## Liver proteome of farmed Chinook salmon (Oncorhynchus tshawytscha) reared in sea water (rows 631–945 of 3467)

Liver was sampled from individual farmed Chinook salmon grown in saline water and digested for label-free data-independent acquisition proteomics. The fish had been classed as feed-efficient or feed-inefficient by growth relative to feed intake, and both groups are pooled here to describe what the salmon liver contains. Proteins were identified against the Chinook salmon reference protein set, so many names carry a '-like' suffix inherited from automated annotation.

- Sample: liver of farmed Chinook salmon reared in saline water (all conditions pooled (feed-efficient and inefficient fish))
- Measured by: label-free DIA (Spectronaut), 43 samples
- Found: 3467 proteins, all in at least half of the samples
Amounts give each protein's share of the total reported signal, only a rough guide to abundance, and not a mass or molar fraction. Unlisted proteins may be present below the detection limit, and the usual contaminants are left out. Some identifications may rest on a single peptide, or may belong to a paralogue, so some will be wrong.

631. XP_024301613.1 thioredoxin reductase 1, cytoplasmic-like  220 ppm
632. XP_024243279.1 26S proteasome non-ATPase regulatory subunit 11B  220 ppm
633. XP_024241190.1 peroxisomal carnitine O-octanoyltransferase-like  220 ppm
634. XP_024240498.1 aminomethyltransferase, mitochondrial  220 ppm
635. XP_024278964.1 myeloid-derived growth factor-like  220 ppm
636. XP_024274151.1 2-oxoglutarate dehydrogenase, mitochondrial isoform X1  220 ppm
637. XP_024255356.1 guanine nucleotide-binding protein G(I)/G(S)/G(T) subunit beta-1  220 ppm
638. XP_024278586.1 nucleolin-like  220 ppm
639. XP_024247580.1 quinone oxidoreductase  220 ppm
640. XP_024268952.1 epidermal retinol dehydrogenase 2-like  220 ppm
641. XP_024272289.1 NADH dehydrogenase [ubiquinone] 1 alpha subcomplex subunit 13-like  220 ppm
642. XP_024246088.1 eukaryotic translation initiation factor 3 subunit G  220 ppm
643. XP_024286982.1 cytochrome b-c1 complex subunit 9  220 ppm
644. XP_024234238.1 heat shock protein HSP 90-alpha-like  220 ppm
645. XP_024290070.1 T-complex protein 1 subunit eta  220 ppm
646. XP_024259293.1 coatomer subunit beta-like  220 ppm
647. XP_024266048.1 farnesyl pyrophosphate synthase-like  220 ppm
648. XP_024265181.1 uncharacterized protein LOC112241279  210 ppm
649. XP_024286833.1 translation initiation factor eIF-2B subunit alpha-like isoform X1  210 ppm
650. XP_024236660.1 beta-galactoside-binding lectin-like  210 ppm
651. XP_024240755.1 cytosolic sulfotransferase 2-like  210 ppm
652. XP_024293701.1 xanthine dehydrogenase/oxidase-like  210 ppm
653. XP_024239411.1 low-density lipoprotein receptor-related protein 1-like  210 ppm
654. XP_024279027.1 heterogeneous nuclear ribonucleoprotein M-like isoform X1  210 ppm
655. XP_024260058.1 haptoglobin-like  210 ppm
656. XP_024266928.1 ferritin, middle subunit-like  210 ppm
657. XP_024283292.1 probable aminopeptidase NPEPL1  210 ppm
658. XP_024257800.1 translocon-associated protein subunit alpha-like isoform X2  210 ppm
659. XP_024260732.1 D-3-phosphoglycerate dehydrogenase-like  210 ppm
660. XP_024266239.1 profilin-2-like  210 ppm
661. XP_024297806.1 AP-2 complex subunit mu-B-like isoform X1  210 ppm
662. XP_024259614.1 glutathione reductase, mitochondrial isoform X1  210 ppm
663. XP_024268621.1 26S proteasome regulatory subunit 4  210 ppm
664. XP_024253625.1 ribosomal protein S6 kinase alpha-3 isoform X1  210 ppm
665. XP_024275948.1 protein transport protein Sec61 subunit beta-like  210 ppm
666. XP_024250445.1 thiosulfate:glutathione sulfurtransferase-like  210 ppm
667. XP_024262089.1 bile salt export pump-like  210 ppm
668. XP_024235530.1 neuroligin-1-like  210 ppm
669. XP_024246587.1 serine/threonine-protein kinase OSR1-like  210 ppm
670. XP_024298999.1 calcium-binding protein 39-like  210 ppm
671. XP_024270362.1 retinol dehydrogenase 7-like isoform X1  210 ppm
672. XP_024266247.1 mitochondrial pyruvate carrier 2  200 ppm
673. XP_024285246.1 calnexin-like isoform X1  200 ppm
674. XP_024273061.1 small nuclear ribonucleoprotein Sm D3  200 ppm
675. XP_024292340.1 high mobility group protein B2-like isoform X1  200 ppm
676. XP_024256004.1 hydroxyacid oxidase 1-like isoform X1  200 ppm
677. XP_024239552.1 40S ribosomal protein S10-like  200 ppm
678. XP_024261781.1 dihydrolipoyllysine-residue acetyltransferase component of pyruvate dehydrogenase complex, mitochondrial-like  200 ppm
679. XP_024232561.1 very long-chain specific acyl-CoA dehydrogenase, mitochondrial-like  200 ppm
680. XP_024277255.1 vesicle-trafficking protein SEC22b-B isoform X2  200 ppm
681. XP_024241359.1 flotillin-1-like  200 ppm
682. XP_024278139.1 histidine-rich glycoprotein-like  200 ppm
683. XP_024270304.1 protein-glutamine gamma-glutamyltransferase 2-like  200 ppm
684. XP_024271665.1 voltage-dependent anion-selective channel protein 2-like  200 ppm
685. XP_024250452.1 V-type proton ATPase catalytic subunit A-like  200 ppm
686. XP_024263387.1 tyrosine--tRNA ligase, cytoplasmic  200 ppm
687. XP_024235280.1 retinol dehydrogenase 12-like  200 ppm
688. XP_024259650.1 aspartate--tRNA ligase, cytoplasmic-like  200 ppm
689. XP_024236319.1 inter-alpha-trypsin inhibitor heavy chain H3-like  200 ppm
690. XP_024273290.1 glutamine--fructose-6-phosphate aminotransferase [isomerizing] 1-like  200 ppm
691. XP_024241024.1 filamin-A-like  200 ppm
692. XP_024275830.1 plasminogen-like isoform X1  200 ppm
693. XP_024229252.1 kynurenine/alpha-aminoadipate aminotransferase, mitochondrial isoform X2  200 ppm
694. XP_024229416.1 protein transport protein Sec24D-like  200 ppm
695. XP_024269852.1 aldehyde dehydrogenase, mitochondrial-like  200 ppm
696. XP_024265369.1 proteasome-associated protein ECM29 homolog  200 ppm
697. XP_024289966.1 cytochrome b-c1 complex subunit 2, mitochondrial-like isoform X2  200 ppm
698. XP_024270861.1 cytochrome P450 4B1-like  200 ppm
699. XP_024241379.1 metalloreductase STEAP4-like isoform X1  200 ppm
700. XP_024282183.1 poly(rC)-binding protein 2 isoform X4  200 ppm
701. XP_024299476.1 actin-related protein 2/3 complex subunit 2  200 ppm
702. XP_024298298.1 actin-related protein 2-A  200 ppm
703. XP_024253099.1 sarcoplasmic/endoplasmic reticulum calcium ATPase 2  200 ppm
704. XP_024289525.1 coronin-1A-like  200 ppm
705. XP_024247103.1 5-beta-cholestane-3-alpha,7-alpha-diol 12-alpha-hydroxylase-like  200 ppm
706. XP_024242613.1 histone H1.0-B-like  190 ppm
707. XP_024244158.1 catechol O-methyltransferase domain-containing protein 1 isoform X1  190 ppm
708. XP_024284553.1 neutral alpha-glucosidase AB-like  190 ppm
709. XP_024237573.1 SEC14-like protein 2  190 ppm
710. XP_024251195.1 succinate dehydrogenase [ubiquinone] flavoprotein subunit, mitochondrial  190 ppm
711. XP_024297894.1 AP-2 complex subunit sigma isoform X1  190 ppm
712. XP_024250210.1 cofilin-2-like  190 ppm
713. XP_024262940.1 sterol 26-hydroxylase, mitochondrial-like isoform X1  190 ppm
714. XP_024250117.1 T-complex protein 1 subunit gamma-like isoform X1  190 ppm
715. XP_024284388.1 aldose 1-epimerase isoform X2  190 ppm
716. XP_024249724.1 arginine--tRNA ligase, cytoplasmic-like isoform X1  190 ppm
717. XP_024286725.1 complement component C9  190 ppm
718. XP_024280056.1 erlin-1  190 ppm
719. XP_024270135.1 electron transfer flavoprotein subunit beta-like isoform X2  190 ppm
720. XP_024253536.1 dipeptidyl peptidase 3  190 ppm
721. XP_024248207.1 T-complex protein 1 subunit epsilon-like  190 ppm
722. XP_024297570.1 fatty acid desaturase 2-like  190 ppm
723. XP_024261356.1 adenine phosphoribosyltransferase-like  190 ppm
724. XP_024262982.1 ubiquitin-like modifier-activating enzyme 1, partial  190 ppm
725. XP_024286620.1 alanine--glyoxylate aminotransferase 2, mitochondrial  190 ppm
726. XP_024269948.1 NADH-ubiquinone oxidoreductase 75 kDa subunit, mitochondrial-like  190 ppm
727. XP_024239684.1 DCC-interacting protein 13-alpha isoform X1  190 ppm
728. XP_024275438.1 apolipoprotein B-100-like  190 ppm
729. XP_024286804.1 S-adenosylmethionine synthase-like isoform X2  190 ppm
730. XP_024280413.1 ras-related protein ORAB-1  190 ppm
731. XP_024284664.1 long-chain-fatty-acid--CoA ligase 1-like  190 ppm
732. XP_024230974.1 glucose-6-phosphate 1-dehydrogenase  190 ppm
733. XP_024294894.1 glycine dehydrogenase (decarboxylating), mitochondrial-like isoform X1  190 ppm
734. XP_024254620.1 ras GTPase-activating protein-binding protein 2-like isoform X2  190 ppm
735. XP_024249149.1 UDP-glucuronosyltransferase 2C1-like isoform X2  180 ppm
736. XP_024238861.1 calnexin-like isoform X1  180 ppm
737. XP_024245808.1 collagen alpha-1(I) chain-like  180 ppm
738. XP_024247965.1 UDP-glucuronosyltransferase 1-6-like  180 ppm
739. XP_024287368.1 misshapen-like kinase 1 isoform X1  180 ppm
740. XP_024245878.1 LIM and SH3 domain protein 1-like  180 ppm
741. XP_024281937.1 carbonyl reductase  180 ppm
742. XP_024230229.1 eukaryotic translation initiation factor 2 subunit 3  180 ppm
743. XP_024289656.1 cAMP-dependent protein kinase type I-alpha regulatory subunit  180 ppm
744. XP_024294296.1 tricarboxylate transport protein, mitochondrial-like  180 ppm
745. XP_024229647.1 long-chain specific acyl-CoA dehydrogenase, mitochondrial-like  180 ppm
746. XP_024283339.1 translocon-associated protein subunit alpha  180 ppm
747. XP_024288562.1 26S proteasome non-ATPase regulatory subunit 11 isoform X1  180 ppm
748. XP_024231813.1 ras-related protein Rap-1A-like  180 ppm
749. XP_024247094.1 ubiquitin carboxyl-terminal hydrolase 14-like isoform X2  180 ppm
750. XP_024289831.1 peptidyl-tRNA hydrolase 2, mitochondrial-like isoform X1  180 ppm
751. XP_024273471.1 transitional endoplasmic reticulum ATPase-like  170 ppm
752. XP_024245486.1 10 kDa heat shock protein, mitochondrial isoform X2  170 ppm
753. XP_024288924.1 ATP-citrate synthase-like isoform X1  170 ppm
754. XP_024258460.1 signal peptidase complex subunit 3  170 ppm
755. XP_024288719.1 26S proteasome non-ATPase regulatory subunit 3-like  170 ppm
756. XP_024252371.1 26S proteasome non-ATPase regulatory subunit 12  170 ppm
757. XP_024271910.1 26S proteasome non-ATPase regulatory subunit 2  170 ppm
758. XP_024264482.1 amine sulfotransferase-like  170 ppm
759. XP_024255238.1 eukaryotic translation initiation factor 3 subunit E-like  170 ppm
760. XP_024254407.1 bifunctional UDP-N-acetylglucosamine 2-epimerase/N-acetylmannosamine kinase-like isoform X1  170 ppm
761. XP_024281991.1 trifunctional purine biosynthetic protein adenosine-3-like  170 ppm
762. XP_024251542.1 proteasome subunit beta type-4-like  170 ppm
763. XP_024265435.1 mitochondrial dicarboxylate carrier-like  170 ppm
764. XP_024234656.1 ethanolamine kinase 1-like isoform X1  170 ppm
765. XP_024272263.1 splicing factor U2AF 65 kDa subunit-like isoform X1  170 ppm
766. XP_024265367.1 cytochrome b-c1 complex subunit 8-like  170 ppm
767. XP_024248567.1 leukocyte elastase inhibitor-like isoform X2  170 ppm
768. XP_024236520.1 serine/arginine-rich splicing factor 9-like  170 ppm
769. XP_024270922.1 transcription factor BTF3 homolog 4  170 ppm
770. XP_024262692.1 valine--tRNA ligase-like isoform X2  170 ppm
771. XP_024239277.1 ATP synthase F(0) complex subunit B1, mitochondrial-like  170 ppm
772. XP_024277094.1 cold-inducible RNA-binding protein B-like isoform X1  170 ppm
773. XP_024280162.1 monoacylglycerol lipase ABHD12-like  170 ppm
774. XP_024237441.1 spectrin alpha chain, non-erythrocytic 1 isoform X9  170 ppm
775. XP_024235932.1 rab GDP dissociation inhibitor beta-like  170 ppm
776. XP_024285126.1 GTP-binding nuclear protein Ran isoform X2  170 ppm
777. XP_024248800.1 dihydropyrimidinase  170 ppm
778. XP_024272365.1 myelin expression factor 2-like  170 ppm
779. XP_024271060.1 low molecular weight phosphotyrosine protein phosphatase isoform X2  170 ppm
780. XP_024233256.1 guanine nucleotide-binding protein G(i) subunit alpha-2-like  170 ppm
781. XP_024275023.1 solute carrier family 22 member 18  170 ppm
782. XP_024275950.1 plastin-3  170 ppm
783. XP_024276165.1 EH domain-containing protein 3 isoform X1  160 ppm
784. XP_024252831.1 peptidyl-prolyl cis-trans isomerase A-like  160 ppm
785. XP_024254338.1 acid ceramidase-like  160 ppm
786. XP_024238789.1 protein NipSnap homolog 3A-like  160 ppm
787. XP_024235071.1 uncharacterized protein LOC112218476  160 ppm
788. XP_024248910.1 enoyl-CoA delta isomerase 2, mitochondrial-like  160 ppm
789. XP_024232098.1 translocon-associated protein subunit delta-like  160 ppm
790. XP_024230558.1 enoyl-CoA delta isomerase 2, mitochondrial isoform X4  160 ppm
791. XP_024248494.1 proteasome activator complex subunit 1-like isoform X1  160 ppm
792. XP_024278331.1 AP-2 complex subunit alpha-2-like isoform X2  160 ppm
793. XP_024290872.1 UMP-CMP kinase  160 ppm
794. XP_024273378.1 AP-1 complex subunit beta-1-like isoform X1  160 ppm
795. XP_024258329.1 plasma protease C1 inhibitor-like  160 ppm
796. XP_024269769.1 phosphoribosyl pyrophosphate synthase-associated protein 1-like isoform X2  160 ppm
797. XP_024264962.1 N-acylneuraminate cytidylyltransferase-like  160 ppm
798. XP_024268043.1 serine/threonine-protein phosphatase 2A catalytic subunit beta isoform  160 ppm
799. AAK70889.1 ATP synthase F0 subunit 8 (mitochondrion)  160 ppm
800. XP_024289276.1 probable ATP-dependent RNA helicase DDX5 isoform X1  160 ppm
801. XP_024286590.1 lysosome membrane protein 2  160 ppm
802. XP_024297213.1 thioredoxin-interacting protein-like  160 ppm
803. XP_024233563.1 proliferation-associated protein 2G4-like  160 ppm
804. XP_024264101.1 ras-related C3 botulinum toxin substrate 1-like isoform X1  160 ppm
805. XP_024229644.1 complement factor H-related protein 4-like isoform X1  160 ppm
806. XP_024262583.1 3-hydroxyisobutyrate dehydrogenase, mitochondrial-like  160 ppm
807. XP_024261721.1 ribose-5-phosphate isomerase-like  160 ppm
808. XP_024300864.1 T-complex protein 1 subunit zeta-like  160 ppm
809. XP_024253745.1 stress-induced-phosphoprotein 1-like  160 ppm
810. XP_024264345.1 5-formyltetrahydrofolate cyclo-ligase-like  160 ppm
811. XP_024244085.1 elongation of very long chain fatty acids protein 5-like  160 ppm
812. XP_024271807.1 glycerate kinase isoform X1  160 ppm
813. XP_024279991.1 endoplasmin-like  160 ppm
814. XP_024237730.1 short-chain specific acyl-CoA dehydrogenase, mitochondrial-like  160 ppm
815. XP_024229348.1 RNA-binding protein 4.1-like  160 ppm
816. XP_024245909.1 2',3'-cyclic-nucleotide 3'-phosphodiesterase-like isoform X1  160 ppm
817. XP_024238377.1 heterogeneous nuclear ribonucleoprotein A/B-like isoform X1  160 ppm
818. XP_024247896.1 transferrin receptor protein 1-like  160 ppm
819. XP_024295473.1 bifunctional glutamate/proline--tRNA ligase-like isoform X1  160 ppm
820. XP_024274184.1 sorting nexin-2 isoform X2  160 ppm
821. XP_024268138.1 40S ribosomal protein S15  160 ppm
822. XP_024230452.1 60S acidic ribosomal protein P0-like  160 ppm
823. XP_024264068.1 xaa-Pro aminopeptidase 1-like  160 ppm
824. XP_024231320.1 dolichol-phosphate mannosyltransferase subunit 1-like isoform X1  160 ppm
825. XP_024286225.1 trifunctional enzyme subunit alpha, mitochondrial-like  160 ppm
826. XP_024286733.1 cathepsin L1-like  160 ppm
827. XP_024252417.1 ras-related protein ORAB-1-like  160 ppm
828. XP_024282121.1 cytochrome c1, heme protein, mitochondrial-like  150 ppm
829. XP_024265705.1 NADH dehydrogenase [ubiquinone] 1 beta subcomplex subunit 3  150 ppm
830. XP_024293948.1 phosphatidylethanolamine-binding protein 1  150 ppm
831. XP_024300246.1 coatomer subunit delta-like isoform X1  150 ppm
832. XP_024291210.1 ras-related protein Rab-2A-like  150 ppm
833. XP_024239736.1 proliferation-associated protein 2G4-like  150 ppm
834. XP_024263260.1 2-oxoisovalerate dehydrogenase subunit alpha, mitochondrial  150 ppm
835. XP_024245451.1 protein disulfide-isomerase A5-like isoform X2  150 ppm
836. XP_024264295.1 fumarate hydratase, mitochondrial-like  150 ppm
837. XP_024289680.1 aldehyde dehydrogenase family 16 member A1  150 ppm
838. XP_024237363.1 carnitine O-acetyltransferase-like  150 ppm
839. XP_024282378.1 retinoid-binding protein 7-like isoform X1  150 ppm
840. XP_024252385.1 T-complex protein 1 subunit delta  150 ppm
841. XP_024287970.1 annexin A4-like isoform X1  150 ppm
842. XP_024261293.1 complement component C8 gamma chain-like  150 ppm
843. XP_024234218.1 heterogeneous nuclear ribonucleoprotein U-like  150 ppm
844. XP_024269946.1 alkyldihydroxyacetonephosphate synthase, peroxisomal-like isoform X2  150 ppm
845. XP_024251523.1 interleukin enhancer-binding factor 2 homolog  150 ppm
846. XP_024256581.1 tubulin beta chain  150 ppm
847. XP_024248706.1 protein CDV3 homolog  150 ppm
848. XP_024229214.1 calpain-1 catalytic subunit-like  150 ppm
849. XP_024259946.1 proteasome subunit beta type-5-like  150 ppm
850. XP_024269051.1 26S proteasome regulatory subunit 10B-like  150 ppm
851. XP_024286611.1 protein ERGIC-53-like  150 ppm
852. XP_024274391.1 26S proteasome regulatory subunit 6A isoform X1  150 ppm
853. XP_024265042.1 eukaryotic translation initiation factor 3 subunit B isoform X1  150 ppm
854. XP_024228847.1 leukotriene A-4 hydrolase  150 ppm
855. XP_024260916.1 T-complex protein 1 subunit theta-like  150 ppm
856. XP_024244732.1 2-hydroxyacyl-CoA lyase 1-like  150 ppm
857. XP_024284137.1 pyruvate dehydrogenase E1 component subunit beta, mitochondrial  150 ppm
858. XP_024270761.1 small nuclear ribonucleoprotein Sm D2-like  150 ppm
859. XP_024286509.1 putative hexokinase HKDC1  150 ppm
860. XP_024274570.1 sorbitol dehydrogenase-like  150 ppm
861. XP_024278781.1 antithrombin-III-like  150 ppm
862. XP_024247344.1 protein canopy-1-like isoform X2  150 ppm
863. XP_024255770.1 NLR family CARD domain-containing protein 3-like isoform X1  150 ppm
864. XP_024295912.1 protein transport protein Sec23A isoform X1  150 ppm
865. XP_024284637.1 cytochrome P450 4V2  150 ppm
866. XP_024250218.1 pyruvate carboxylase, mitochondrial-like isoform X2  150 ppm
867. XP_024229277.1 fatty-acid amide hydrolase 2-A-like  150 ppm
868. XP_024253236.1 argininosuccinate synthase  150 ppm
869. XP_024266525.1 cullin-associated NEDD8-dissociated protein 1  150 ppm
870. XP_024274852.1 amidophosphoribosyltransferase  150 ppm
871. XP_024244681.1 cordon-bleu protein-like 1 isoform X1  150 ppm
872. XP_024243818.1 cytochrome b-c1 complex subunit 2, mitochondrial-like  140 ppm
873. XP_024255877.1 hydroxyproline dehydrogenase-like  140 ppm
874. XP_024254855.1 prothrombin-like  140 ppm
875. XP_024290993.1 septin-2 isoform X2  140 ppm
876. XP_024252996.1 5'-AMP-activated protein kinase catalytic subunit alpha-1-like  140 ppm
877. XP_024288015.1 ribosome-binding protein 1-like isoform X1  140 ppm
878. XP_024229528.1 Y-box-binding protein 2-A-like isoform X2  140 ppm
879. XP_024287833.1 serine/arginine-rich splicing factor 7-like  140 ppm
880. XP_024233412.1 protein disulfide-isomerase A6-like isoform X1  140 ppm
881. XP_024270370.1 mitochondrial peptide methionine sulfoxide reductase-like isoform X1  140 ppm
882. XP_024234598.1 dihydrolipoyl dehydrogenase, mitochondrial-like  140 ppm
883. XP_024288629.1 probable low-specificity L-threonine aldolase 2  140 ppm
884. XP_024298202.1 delta(3,5)-Delta(2,4)-dienoyl-CoA isomerase, mitochondrial  140 ppm
885. XP_024254797.1 dnaJ homolog subfamily A member 2  140 ppm
886. XP_024296302.1 myosin-9-like isoform X1  140 ppm
887. XP_024240573.1 glycerol-3-phosphate dehydrogenase  140 ppm
888. XP_024295791.1 cytosolic purine 5'-nucleotidase-like  140 ppm
889. XP_024260219.1 polypyrimidine tract-binding protein 1-like  140 ppm
890. XP_024285814.1 GTP cyclohydrolase 1 feedback regulatory protein-like  140 ppm
891. XP_024285630.1 mitochondrial 10-formyltetrahydrofolate dehydrogenase-like  140 ppm
892. XP_024234102.1 sorting nexin-3  140 ppm
893. XP_024249618.1 transducin beta-like protein 2  140 ppm
894. XP_024289400.1 eukaryotic translation initiation factor 3 subunit D isoform X1  140 ppm
895. XP_024262890.1 alpha-aspartyl dipeptidase-like  140 ppm
896. XP_024280867.1 acyl-coenzyme A oxidase-like protein isoform X1  140 ppm
897. XP_024291873.1 zinc-binding protein A33-like isoform X1  140 ppm
898. XP_024229291.1 GMP reductase 2-like  140 ppm
899. XP_024296006.1 AP-1 complex subunit gamma-1 isoform X3  140 ppm
900. XP_024289199.1 phenylalanine--tRNA ligase alpha subunit  140 ppm
901. XP_024245864.1 nucleoside diphosphate kinase A-like  140 ppm
902. XP_024285207.1 signal recognition particle subunit SRP72-like  140 ppm
903. XP_024299565.1 receptor expression-enhancing protein 6-like  140 ppm
904. XP_024268575.1 sec1 family domain-containing protein 1  140 ppm
905. XP_024233668.1 5'-AMP-activated protein kinase subunit gamma-1-like isoform X2  140 ppm
906. XP_024297231.1 lanosterol 14-alpha demethylase  140 ppm
907. XP_024261034.1 ATP-binding cassette sub-family E member 1-like  140 ppm
908. XP_024280660.1 bifunctional 3'-phosphoadenosine 5'-phosphosulfate synthase 2-like  140 ppm
909. XP_024241868.1 C-type lectin domain family 4 member E-like  140 ppm
910. XP_024265400.1 ubiquitin-conjugating enzyme E2 L3-like  140 ppm
911. XP_024272393.1 mitochondrial import receptor subunit TOM70-like  130 ppm
912. XP_024243135.1 eukaryotic translation initiation factor 3 subunit C  130 ppm
913. XP_024259357.1 serine--tRNA ligase, cytoplasmic  130 ppm
914. XP_024280061.1 enoyl-CoA hydratase, mitochondrial  130 ppm
915. XP_024260904.1 methionine--tRNA ligase, cytoplasmic-like, partial  130 ppm
916. XP_024298197.1 heterogeneous nuclear ribonucleoprotein L-like isoform X1  130 ppm
917. XP_024301267.1 phenylalanine--tRNA ligase beta subunit-like  130 ppm
918. XP_024284931.1 glyoxylate reductase/hydroxypyruvate reductase-like  130 ppm
919. XP_024280376.1 glycogen phosphorylase, brain form  130 ppm
920. XP_024300480.1 apolipoprotein A-I-2  130 ppm
921. XP_024278160.1 ceruloplasmin  130 ppm
922. XP_024241618.1 lamin-A-like  130 ppm
923. XP_024253223.1 ras-related protein Rab-14  130 ppm
924. XP_024235118.1 splicing factor 3B subunit 3  130 ppm
925. XP_024283843.1 small nuclear ribonucleoprotein-associated protein B'  130 ppm
926. XP_024233610.1 E3 UFM1-protein ligase 1-like  130 ppm
927. XP_024241483.1 2,4-dienoyl-CoA reductase, mitochondrial  130 ppm
928. XP_024270877.1 GDP-L-fucose synthase-like  130 ppm
929. XP_024240906.1 B-cell receptor-associated protein 31  130 ppm
930. XP_024256068.1 methylmalonyl-CoA mutase, mitochondrial-like isoform X2  130 ppm
931. XP_024277640.1 OCIA domain-containing protein 2-like  130 ppm
932. XP_024251905.1 dolichyl-diphosphooligosaccharide--protein glycosyltransferase subunit STT3B-like  130 ppm
933. XP_024280245.1 insulin-degrading enzyme isoform X1  130 ppm
934. XP_024287705.1 vinculin isoform X1  130 ppm
935. XP_024271500.1 hepatocyte growth factor-like protein  130 ppm
936. XP_024261456.1 3-beta-hydroxysteroid-Delta(8),Delta(7)-isomerase  130 ppm
937. XP_024291254.1 long-chain-fatty-acid--CoA ligase 3-like  130 ppm
938. XP_024293257.1 KH domain-containing, RNA-binding, signal transduction-associated protein 1-like isoform X1  130 ppm
939. XP_024229643.1 complement factor H-like  130 ppm
940. XP_024233293.1 protein transport protein Sec61 subunit alpha  130 ppm
941. XP_024268889.1 peptidyl-prolyl cis-trans isomerase FKBP4-like  130 ppm
942. XP_024234700.1 small nuclear ribonucleoprotein E  130 ppm
943. XP_024228697.1 lipase maturation factor 2-like isoform X1  130 ppm
944. XP_024280058.1 fucose mutarotase isoform X1  130 ppm
945. XP_024283903.1 protein SEC13 homolog isoform X1  130 ppm